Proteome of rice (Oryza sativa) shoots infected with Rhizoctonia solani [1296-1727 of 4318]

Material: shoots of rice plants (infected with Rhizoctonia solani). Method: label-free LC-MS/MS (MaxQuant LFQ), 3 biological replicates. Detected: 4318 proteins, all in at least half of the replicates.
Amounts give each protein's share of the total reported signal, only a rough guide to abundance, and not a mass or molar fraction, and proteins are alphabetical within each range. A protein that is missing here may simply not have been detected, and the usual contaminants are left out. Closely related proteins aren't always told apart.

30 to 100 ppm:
Gene	Protein name
49D11.11	Os02g0708400 protein
ABCG53	ABC transporter G family member 53
ABH1	Nuclear cap-binding protein subunit 1
ACA10	Calcium-transporting ATPase 10, plasma membrane-type
ACA5	Calcium-transporting ATPase 5, plasma membrane-type
ACLA-2/ACLA-1	ATP-citrate synthase alpha chain protein 2
ADK-A	Adenylate kinase 3
AGO1A	Protein argonaute 1A
APX8	Probable L-ascorbate peroxidase 8, chloroplastic
BSL1	Serine/threonine-protein phosphatase BSL1 homolog
C4HL	Trans-cinnamate 4-monooxygenase
CAD1	Probable cinnamyl alcohol dehydrogenase 1
CARM1	Probable histone-arginine methyltransferase CARM1
CBP	Calcium-binding protein CBP
CBP1	Serine carboxypeptidase 1
CEBIP	Chitin elicitor-binding protein
CESA1	Probable cellulose synthase A catalytic subunit 1 [UDP-forming]
CHS1	Chalcone synthase 1
Cht1	Chitinase 1
CIN1	Beta-fructofuranosidase, insoluble isoenzyme 1
CML13	Probable calcium-binding protein CML13
COPZ1	Coatomer subunit zeta-1
COX2	Cytochrome c oxidase subunit 2
CPK24	Calcium-dependent protein kinase 24
CPK8	Calcium-dependent protein kinase 8
CYP74A1	Allene oxide synthase 1, chloroplastic
D2HGDH	Probable D-2-hydroxyglutarate dehydrogenase, mitochondrial
DAPB1	Probable 4-hydroxy-tetrahydrodipicolinate reductase 1, chloroplastic
DHAR2	Probable glutathione S-transferase DHAR2, chloroplastic
DUT	Deoxyuridine 5'-triphosphate nucleotidohydrolase
DVR	Divinyl chlorophyllide a 8-vinyl-reductase, chloroplastic
ERG3	Elicitor-responsive protein 3
FAHD2/FAHD1	Oxaloacetate tautomerase FAHD2, mitochondrial
FLO7	2-oxoadipate dioxygenase/decarboxylase, chloroplastic/amyloplastic
FTIP7	FT-interacting protein 7
GATB	Glutamyl-tRNA(Gln) amidotransferase subunit B, chloroplastic/mitochondrial
GER8	Germin-like protein 1-3
GLN1-2	Glutamine synthetase cytosolic isozyme 1-2
GSTU6	Probable glutathione S-transferase GSTU6
LOC_Os03g01030	4a-hydroxytetrahydrobiopterin dehydratase
LOC_Os03g02610	Glycosyl hydrolases family 16 protein, expressed
LOC_Os03g03350	Os03g0124900 protein
LOC_Os03g03830	EF hand family protein, expressed
LOC_Os03g07910	Hydrolase, carbon-nitrogen family protein, expressed
LOC_Os03g09210	NADH dehydrogenase [ubiquinone] 1 alpha subcomplex subunit 13
LOC_Os03g10060	Small ribosomal subunit protein uS10c
LOC_Os03g10120	COP9 signalosome complex subunit 4
LOC_Os03g13380	Transmembrane 9 superfamily member
LOC_Os03g14690	V-type proton ATPase subunit a
LOC_Os03g15900	Os03g0265700 protein
LOC_Os03g16800	Clathrin assembly protein, putative, expressed
LOC_Os03g16950	33 kDa secretory protein, putative, expressed
LOC_Os03g16960	33 kDa secretory protein, putative, expressed
LOC_Os03g18850	Os03g0300400 protein
LOC_Os03g19250	4-coumarate--CoA ligase
LOC_Os03g20630	14 kDa zinc-binding protein, putative, expressed
LOC_Os03g21460	hydroxyacylglutathione hydrolase
LOC_Os03g21540	non-specific serine/threonine protein kinase
LOC_Os03g21550	Eukaryotic translation initiation factor 2 subunit beta
LOC_Os03g22180	60S ribosomal protein L18, putative, expressed
LOC_Os03g22790	Beta-amylase
LOC_Os03g24380	Glutathione peroxidase
LOC_Os03g25050	Protein groES
LOC_Os03g26460	Co-chaperone protein p23
LOC_Os03g31400	RING-type E3 ubiquitin transferase
LOC_Os03g32630	ABC transporter family protein, expressed
LOC_Os03g36750	HAD-superfamily hydrolase, subfamily IA, variant 3 containing protein, expressed
LOC_Os03g40010	Expressed protein
LOC_Os03g40670	glycerophosphodiester phosphodiesterase
LOC_Os03g43760	non-specific serine/threonine protein kinase
LOC_Os03g45720	Glyoxalase family protein, expressed
LOC_Os03g46340	Os03g0666200 protein
LOC_Os03g46660	glucan endo-1,3-beta-D-glucosidase
LOC_Os03g46770	Glycin-rich RNA-binding protein
LOC_Os03g49710	30S ribosomal protein S13, putative, expressed
LOC_Os03g50070	Expressed protein
LOC_Os03g51000	3,4-dihydroxy-2-butanone kinase, putative, expressed
LOC_Os03g51250	Adenylyl cyclase-associated protein
LOC_Os03g53230	sulfate adenylyltransferase
LOC_Os03g58840	Os03g0803000 protein
LOC_Os03g62630	Os03g0843400 protein
LOC_Os03g63400	Nascent polypeptide-associated complex subunit beta
LOC_Os03g63480	Ankyrin repeat domain protein 2, putative, expressed
LOC_Os03g63950	Os03g0856500 protein
LOC_Os03g64050	Expressed protein
LOC_Os03g64400	Expressed protein
LOC_Os10g07200	Hsp20/alpha crystallin family protein, expressed
LOC_Os10g31780	NAD dependent epimerase/dehydratase family protein, expressed
LOC_Os10g33680	EF hand family protein, expressed
LOC_Os10g38489	glutathione transferase
LOC_Os10g38700	Glutathione S-transferase
LOC_Os10g41710	Chloroplast chaperonin 10, putative, expressed
LOC_Os10g43050	ATP-dependent Clp protease proteolytic subunit
LOC_Os11g04350	HSR203J, putative, expressed
LOC_Os11g05290	Expressed protein
LOC_Os11g05556	signal-recognition-particle GTPase
LOC_Os11g05860	Harpin-induced protein 1 containing protein, expressed
LOC_Os11g07830	Dirigent protein
LOC_Os11g16320	ER membrane protein complex subunit 10
LOC_Os11g17504	Endo-1,31,4-beta-D-glucanase, putative, expressed
LOC_Os11g18570	Cytochrome P450 family protein, expressed
LOC_Os11g19210	Glycosyl hydrolase family 3 C terminal domain containing protein, expressed
LOC_Os11g38260	Harpin binding protein 1, putative, expressed
LOC_Os11g38900	Os11g0602200 protein
LOC_Os11g39650	Os11g0610700 protein
LOC_Os11g39990	Patatin
LOC_Os11g41130	Os11g0629200 protein
LOC_Os11g47820	Glucan endo-1,3-beta-glucosidase, putative, expressed
LOC_Os12g05050	Os12g0145100 protein
LOC_Os12g06020	Dcp1-like decapping family protein, expressed
LOC_Os12g08830	Os12g0190200 protein
LOC_Os12g13460	Os12g0236900 protein
LOC_Os12g17310	Myosin heavy chain, putative, expressed
LOC_Os12g22030	Serine hydroxymethyltransferase
LOC_Os12g23200	Photosystem I reaction center subunit XI, chloroplastic
LOC_Os12g29550	Expressed protein
LOC_Os12g35360	Os12g0538900 protein
LOC_Os12g37260	Lipoxygenase
LOC_Os12g37590	Prefoldin subunit 3
LOC_Os12g37710	Os12g0564400 protein
LOC_Os12g37910	GDSL-like Lipase/Acylhydrolase family protein, expressed
LOC_Os12g38640	Expressed protein
LOC_Os12g43450	Os12g0630200 protein
MCM3	DNA replication licensing factor MCM3
MDAR4	Monodehydroascorbate reductase 4, cytosolic
MPK1	Mitogen-activated protein kinase 1
MPK6	Mitogen-activated protein kinase 6
MSI1	Histone-binding protein MSI1
NMCP1B	Nuclear matrix constituent protein 1b
NPP1	Purple acid phosphatase
OJA1212_C06.25	L-lactate dehydrogenase
Os01g0150000	Os01g0150000 protein
Os01g0172800	Os01g0172800 protein
Os01g0173100	Os01g0173100 protein
Os01g0175000	Os01g0175000 protein
Os01g0195500	Translation machinery-associated protein 22
Os01g0197200	DEAD-box ATP-dependent RNA helicase 20
Os01g0235400	Os01g0235400 protein
Os01g0238600	Os01g0238600 protein
Os01g0278950	Os01g0278950 protein
Os01g0279200	COP9 signalosome complex subunit 2
Os01g0377700	NPL4-like protein
Os01g0543100	Peroxidase
Os01g0559000	Os01g0559000 protein
Os01g0624000	Neutral ceramidase
Os01g0682500	Os01g0682500 protein
Os01g0691700	Serine/threonine-protein phosphatase
Os01g0703600	Os01g0703600 protein
Os01g0712700	cytidine deaminase
Os01g0714900	Os01g0714900 protein
Os01g0742300	Os01g0742300 protein
Os01g0754100	DNA-binding protein
Os01g0761300	Os01g0761300 protein
Os01g0805300	Os01g0805300 protein
Os01g0814900	NADH-cytochrome b5 reductase
Os01g0829800	Malate dehydrogenase
Os01g0837500	RuvB-like helicase
Os01g0840100	70 kDa heat shock protein
Os01g0847700	Os01g0847700 protein
Os01g0862300	Os01g0862300 protein
Os01g0866700	Os01g0866700 protein
Os01g0883900	Os01g0883900 protein
Os01g0888500	phosphoribosylformylglycinamidine synthase
Os01g0889000	Signal recognition particle subunit SRP72
Os01g0895600	Os01g0895600 protein
Os01g0916200	Os01g0916200 protein
Os01g0924900	Os01g0924900 protein
Os01g0940800	Os01g0940800 protein
Os02g0102700	Small nuclear ribonucleoprotein Sm D3
Os02g0102900	60 kDa chaperonin beta subunit
Os02g0109100	Diphosphomevalonate decarboxylase
Os02g0113800	Os02g0113800 protein
Os02g0117100	Os02g0117100 protein
Os02g0122000	Histone deacetylase complex subunit SAP18
Os02g0122300	Eukaryotic translation initiation factor 3 subunit J
Os02g0122800	Os02g0122800 protein
Os02g0125700	Os02g0125700 protein
Os02g0127000	ER membrane protein complex subunit 2
Os02g0131700	Os02g0131700 protein
Os02g0135800	Os02g0135800 protein
Os02g0137200	Large ribosomal subunit protein uL3c
Os02g0139700	Cycloartenol synthase
Os02g0173500	choline-phosphate cytidylyltransferase
Os02g0178500	Os02g0178500 protein
Os02g0195500	Os02g0195500 protein
Os02g0198300	Os02g0198300 protein
Os02g0202500	Os02g0202500 protein
Os02g0229000	40S ribosomal protein S24
Os02g0234500	Os02g0234500 protein
Os02g0234800	Os02g0234800 protein
Os02g0236800	Peroxidase
Os02g0246300	Os02g0246300 protein
Os02g0257300	Protein THYLAKOID RHODANESE-LIKE, chloroplastic
Os02g0265400	Vacuolar protein sorting-associated protein 29
Os02g0280500	Os02g0280500 protein
Os02g0284600	60S ribosomal protein L27
Os02g0290600	Os02g0290600 protein
Os02g0497700	Os02g0497700 protein
Os02g0532500	Germin-like protein 2-4
Os02g0554100	Os02g0554100 protein
Os02g0556100	Os02g0556100 protein
Os02g0600200	Os02g0600200 protein
Os02g0608600	Os02g0608600 protein
Os02g0608900	Os02g0608900 protein
Os02g0616100	Os02g0616100 protein
Os02g0662100	Os02g0662100 protein
Os02g0712000	Os02g0712000 protein
Os02g0732500	Os02g0732500 protein
Os02g0741500	Os02g0741500 protein
Os02g0754300	Large ribosomal subunit protein uL29c
Os02g0781400	20 kDa chaperonin, chloroplastic
Os02g0787800	Diacylglycerol kinase
Os02g0800000	Os02g0800000 protein
Os02g0804100	40S ribosomal protein S30
Os02g0816200	Os02g0816200 protein
Os02g0816500	Tubulin-specific chaperone A
Os02g0820400	Os02g0820400 protein
Os02g0826500	Os02g0826500 protein
Os03g0101600	Probable quinone oxidoreductase
Os03g0134300	ATP phosphoribosyltransferase, chloroplastic
Os03g0246800	Os03g0246800 protein
Os03g0279400	Arginine biosynthesis bifunctional protein ArgJ, chloroplastic
Os03g0406200	Elongation factor 1-delta 2
Os03g0407000	Os03g0407000 protein
Os03g0439500	Os03g0439500 protein
Os04g0117900	Os04g0117900 protein
Os04g0311400	Os04g0311400 protein
Os04g0337500	Probable aldo-keto reductase 1
Os04g0340300	Os04g0340300 protein
Os04g0350100	Cysteine proteinase inhibitor 10
Os04g0376000	Os04g0376000 protein
Os04g0382300	Os04g0382300 protein
Os04g0398500	Cytochrome b-c1 complex subunit Rieske, mitochondrial
Os04g0403500	Os04g0403500 protein
Os04g0421900	Exocyst complex component SEC5
Os04g0445200	Os04g0445200 protein
Os04g0504800	Polyadenylate-binding protein
Os04g0531900	Os04g0531900 protein
Os04g0551200	Malate dehydrogenase
Os04g0566400	Protein EARLY HEADING DATE 2
Os04g0626400	Os04g0626400 protein
Os04g0636900	Os04g0636900 protein
Os04g0659500	Probable protein phosphatase 2C 45
Os04g0661300	Os04g0661300 protein
Os04g0663100	Os04g0663100 protein
Os04g0682800	Os04g0682800 protein
Os04g0683100	Pre-mRNA cleavage factor Im 25 kDa subunit
Os04g0685200	Os04g0685200 protein
Os04g0685800	Os04g0685800 protein
Os04g0688500	Peroxidase
Os05g0100800	Os05g0100800 protein
Os05g0105000	methionine S-methyltransferase
Os05g0122800	Os05g0122800 protein
Os05g0145600	Os05g0145600 protein
Os05g0147500	Os05g0147500 protein
Os05g0164100	Os05g0164100 protein
Os05g0244600	Os05g0244600 protein
Os05g0273800	soluble epoxide hydrolase
Os05g0277500	Germin-like protein 5-1
Os05g0304600	Lipoxygenase
Os05g0337400	Os05g0337400 protein
Os05g0388600	Os05g0388600 protein
Os05g0391200	Os05g0391200 protein
Os05g0395000	Os05g0395000 protein
Os05g0432400	Os05g0432400 protein
Os05g0486700	Os05g0486700 protein
Os05g0490100	Os05g0490100 protein
Os05g0516800	Os05g0516800 protein
Os05g0527800	Glycosyltransferase
Os05g0543700	Os05g0543700 protein
Os05g0548100	Os05g0548100 protein
Os05g0556900	Os05g0556900 protein
Os05g0558400	Branched-chain-amino-acid aminotransferase
Os05g0561500	3-deoxy-manno-octulosonate cytidylyltransferase
Os05g0563050	Os05g0563050 protein
Os05g0563550	Os05g0563550 protein
Os05g0565000	60S ribosomal protein L18a
Os05g0568900	Os05g0568900 protein
Os05g0584200	LEA5
Os05g0594800	Os05g0594800 protein
Os06g0113900	Os06g0113900 protein
Os06g0130800	Os06g0130800 protein
Os06g0137700	GDP-mannose 4,6-dehydratase
Os06g0160600	Os06g0160600 protein
Os06g0174400	Os06g0174400 protein
Os06g0176900	Cystathionine beta-lyase, chloroplastic
Os06g0178900	H(+)-exporting diphosphatase
Os06g0186400	Carboxypeptidase
Os06g0186900	RuvB-like helicase
Os06g0215300	Os06g0215300 protein
Os06g0216700	Os06g0216700 protein
Os06g0231300	Os06g0231300 protein
Os06g0247800	dynamin GTPase
Os06g0264800	Os06g0264800 protein
Os06g0265000	Asparagine synthetase [glutamine-hydrolyzing] 2
Os06g0325500	Os06g0325500 protein
Os06g0647400	Os06g0647400 protein
Os06g0664200	fructose-bisphosphatase
Os06g0699500	L-dopachrome isomerase
Os06g0708832	Os06g0708832 protein
Os06g0711900	Os06g0711900 protein
Os06g0728600	Os06g0728600 protein
Os07g0109500	Os07g0109500 protein
Os07g0112800	Eukaryotic translation initiation factor 5A
Os07g0114400	Casein kinase II subunit alpha
Os07g0133700	peptidylprolyl isomerase
Os07g0148800	Os07g0148800 protein
Os07g0158300	Os07g0158300 protein
Os07g0159800	Os07g0159800 protein
Os07g0163800	ubiquitinyl hydrolase 1
Os07g0165000	proline--tRNA ligase
Os07g0195400	Phosphoacetylglucosamine mutase
Os07g0198300	Os07g0198300 protein
Os07g0204900	Zeta-carotene desaturase
Os07g0222300	Eukaryotic translation initiation factor 3 subunit E
Os07g0245100	Os07g0245100 protein
Os07g0483500	Os07g0483500 protein
Os07g0495900	Os07g0495900 protein
Os07g0508300	Os07g0508300 protein
Os07g0565600	Os07g0565600 protein
Os07g0570300	Os07g0570300 protein
Os07g0577600	Chlorophyll a-b binding protein, chloroplastic
Os07g0599000	Os07g0599000 protein
Os07g0632700	Os07g0632700 protein
Os07g0640100	Os07g0640100 protein
Os07g0642200	Os07g0642200 protein
Os07g0689300	Lon protease homolog, mitochondrial
Os08g0102100	Nicalin
Os08g0109200	Os08g0109200 protein
Os08g0110800	Os08g0110800 protein
Os08g0113200	Os08g0113200 protein
Os08g0162600	Os08g0162600 protein
Os08g0205900	Probable gamma-aminobutyrate transaminase 3, mitochondrial
Os08g0224200	YTH domain-containing family protein
Os08g0230200	Os08g0230200 protein
Os08g0241600	glucose-6-phosphate 1-epimerase
Os08g0266300	Os08g0266300 protein
Os08g0288200	Probable adenylate kinase 5, chloroplastic
Os08g0299000	Os08g0299000 protein
Os08g0318500	Exocyst complex component Sec8
Os08g0323000	Signal recognition particle subunit SRP68
Os08g0344300	Mitochondrial pyruvate carrier
Os08g0390200	Os08g0390200 protein
Os08g0428800	HMG-Y-related protein A
Os08g0464000	Os08g0464000 protein
Os08g0511900	Os08g0511900 protein
Os08g0532900	Os08g0532900 protein
Os08g0536000	Pyruvate dehydrogenase E1 component subunit beta-1, mitochondrial
Os08g0547800	Os08g0547800 protein
Os08g0553800	Os08g0553800 protein
Os08g0555200	Transmembrane 9 superfamily member
Os08g0556600	NADH dehydrogenase [ubiquinone] iron-sulfur protein 5
Os08g0562600	Os08g0562600 protein
Os09g0133200	Os09g0133200 protein
Os09g0247700	Auxin transport protein BIG
Os09g0277800	Enoyl-[acyl-carrier-protein] reductase [NADH] 2, chloroplastic
Os09g0326900	Os09g0326900 protein
Os09g0327400	glucose-6-phosphate 1-epimerase
Os09g0343200	Os09g0343200 protein
Os09g0375000	phosphopyruvate hydratase
Os09g0379900	glucan endo-1,3-beta-D-glucosidase
Os09g0397300	alpha,alpha-trehalose-phosphate synthase (UDP-forming)
Os09g0422000	Os09g0422000 protein
Os09g0444200	phospholipid:diacylglycerol acyltransferase
Os09g0467200	glutathione transferase
Os09g0474300	Os09g0474300 protein
Os09g0505700	Ribulose-phosphate 3-epimerase, cytoplasmic isoform
Os09g0505800	Uridine kinase
Os09g0525900	RHOMBOID-like protein
Os09g0533900	Endoglucanase 24
Os09g0539100	3-dehydroquinate synthase, chloroplastic
Os09g0541700	Os09g0541700 protein
Os09g0542200	Os09g0542200 protein
Os09g0548200	Os09g0548200 protein
Os09g0551600	HMG type nucleosome/chromatin assembly factor
Os09g0557800	Transmembrane 9 superfamily member
Os09g0571400	Peptidyl-prolyl cis-trans isomerase
Os10g0403700	Os10g0403700 protein
Os10g0456500	Os10g0456500 protein
Os10g0467600	Eukaryotic translation initiation factor isoform 4E-2
Os10g0492101	Os10g0492101 protein
Os10g0508000	Os10g0508000 protein
Os10g0518200	Os10g0518200 protein
Os11g0210600	Os11g0210600 protein
Os11g0291500	Os11g0291500 protein
Os11g0433500	Protein transport protein SEC23
Os11g0599500	DEAD-box ATP-dependent RNA helicase 52C
Os12g0264500	3-hydroxyisobutyryl-CoA hydrolase
Os12g0430000	Os12g0430000 protein
Os12g0541000	Riboflavin synthase
Os12g0632700	Malate dehydrogenase, glyoxysomal
OsIDHc:2	NAD-dependent isocitrate dehydrogenase c2
OSJNBa0032E21.12	Large ribosomal subunit protein uL6c
OSK3/OSK4	Serine/threonine protein kinase OSK3
OsSPDS2	Aminopropyl transferase
OST1B	Dolichyl-diphosphooligosaccharide--protein glycosyltransferase subunit 1B
OST3	Probable dolichyl-diphosphooligosaccharide--protein glycosyltransferase subunit 3
P0618H09.20-1	Os07g0675000 protein
P0686E09.32-2	Os01g0617900 protein
PDIL1-5	Protein disulfide isomerase-like 1-5
PDS	15-cis-phytoene desaturase, chloroplastic/chromoplastic
PFK	ATP-dependent 6-phosphofructokinase
PNP1	Probable polyribonucleotide nucleotidyltransferase 1, chloroplastic
prx123	Peroxidase
PSB28	Photosystem II reaction center PSB28 protein, chloroplastic
psbH	Photosystem II reaction center protein H
RBP-208	RNA-binding protein 208
RPE	Ribulose-phosphate 3-epimerase, chloroplastic
rpl2-A	Large ribosomal subunit protein uL2cz/uL2cy
RPL30	Large ribosomal subunit protein eL30
rps19-A	Small ribosomal subunit protein uS19c
rps9	Small ribosomal subunit protein uS9c
SC34	Large ribosomal subunit protein uL16z
SCAMP2	Secretory carrier-associated membrane protein 2
SDH5	Succinate dehydrogenase subunit 5, mitochondrial
SLY1	SEC1 family transport protein SLY1
Smt1-1	Cycloartenol-C-24-methyltransferase 1
Smt2-1	24-methylenesterol C-methyltransferase 2
SPP	Stromal processing peptidase, chloroplastic
srp54-1	Signal recognition particle 54 kDa protein
SSII-2	Soluble starch synthase 2-2, chloroplastic/amyloplastic
SUT2	Sucrose transport protein SUT2
THI1	Thiamine thiazole synthase, chloroplastic
TOM20	Probable mitochondrial import receptor subunit TOM20
TRX-X	Thioredoxin X, chloroplastic
TUBG2	Tubulin gamma-2 chain
U2AF35B	Splicing factor U2af small subunit B
UAH	Ureidoglycolate hydrolase
UGD4	UDP-glucose 6-dehydrogenase 4
VLN3	Villin-3
VTE4	Probable tocopherol O-methyltransferase, chloroplastic
Y14A	RNA-binding protein Y14A